## At3g27390 Uncharacterized membrane protein At3g27390, Arabidopsis thaliana [Q8GUM4]

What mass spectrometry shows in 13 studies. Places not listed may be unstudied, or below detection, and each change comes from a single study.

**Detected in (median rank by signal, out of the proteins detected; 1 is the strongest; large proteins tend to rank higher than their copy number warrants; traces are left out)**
seedling  no. 2400 of 5000 (4 studies, 2200 to 3800)
root  no. 2700 of 4800 (3 studies, 2400 to 3000)
whole plant  no. 4100 of 10000 (1 study)

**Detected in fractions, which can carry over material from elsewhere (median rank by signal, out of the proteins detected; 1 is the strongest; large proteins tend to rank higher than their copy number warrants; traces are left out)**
root, plasma membrane  no. 680 of 4800 (1 study)

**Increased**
whole seedlings of Arabidopsis thaliana Col-0 grown 3 days in the dark; 24 h white light vs 0 h (etiolated): 1.9x (n=3)
whole seedlings of Arabidopsis thaliana Col-0 grown 3 days in the dark; 48 h white light vs 0 h (etiolated): 3.1x (n=3)
whole seedlings of Arabidopsis thaliana Col-0 grown 3 days in the dark; 72 h white light vs 0 h (etiolated): 3.5x (n=3)
Arabidopsis thaliana plants; nitrogen starvation vs control with nitrogen, in atg5 knockout: quantified only in atg5 N starvation (n=4)

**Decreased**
seeds of Arabidopsis thaliana accession Cvi-0 vs seeds of Arabidopsis thaliana accession Col-0; Cvi-0 vs Col-0, imbibed seeds, polysomal fraction: 2.4x (n=3)

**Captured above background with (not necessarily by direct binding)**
streptavidin pull-downs from roots of Arabidopsis thaliana seedlings fed biotin; CASP1-TurboID vs cytosolic TurboID: 13x (n=3)
streptavidin pull-downs from biotin-treated rhm1-1 mutant seedlings expressing TurboID-YFP-LTI6b vs streptavidin pull-downs from biotin-treated rhm1-1 mutant seedlings without TurboID construct; TurboID-YFP-LTI6b pull-down vs untagged rhm1-1 background: quantified only in LTI6b in rhm1-1 (n=3)